Cavia porcellus HSPA9 Uncharacterized protein [H0UYD9]

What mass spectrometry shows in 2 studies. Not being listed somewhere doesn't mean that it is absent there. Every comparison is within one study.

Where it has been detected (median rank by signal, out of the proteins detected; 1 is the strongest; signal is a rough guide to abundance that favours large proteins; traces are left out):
retina	#140 of 6600 (1 study)
choroid	#180 of 6700 (1 study)
sclera	#190 of 6100 (1 study)
cochlea	#180 of 1300 (1 study)